# Intraflagellar transport protein B2 (Tc00.1047053508409.40) in Trypanosoma cruzi

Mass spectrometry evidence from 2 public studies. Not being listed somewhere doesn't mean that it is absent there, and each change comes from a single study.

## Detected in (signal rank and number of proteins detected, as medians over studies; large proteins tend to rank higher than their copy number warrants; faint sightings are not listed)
* cultured cells (Trypanosoma cruzi with Rattus norvegicus): #380 of 3100 (1 study)
* cultured cells: #720 of 3200 (1 study)
* epimastigotes: #1900 of 7500 (1 study)
* amastigotes: #1500 of 4700 (1 study)
* trypomastigotes: #1600 of 3400 (1 study)

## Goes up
* metacyclic trypomastigotes vs epimastigotes [Trypanosoma cruzi Sylvio X10 metacyclic trypomastigotes purified from culture vs Trypanosoma cruzi Sylvio X10 epimastigotes from axenic culture]: 1.8x (n=4)
* amastigotes vs epimastigotes [Trypanosoma cruzi Sylvio X10 amastigotes purified from infected H9-C2 cardiomyocyte cultures vs Trypanosoma cruzi Sylvio X10 epimastigotes from axenic culture]: 1.9x (n=4)
* cell-derived trypomastigotes vs epimastigotes [Trypanosoma cruzi Sylvio X10 cell culture-derived trypomastigotes from infected H9-C2 cardiomyocyte cultures vs Trypanosoma cruzi Sylvio X10 epimastigotes from axenic culture]: 1.9x (n=4)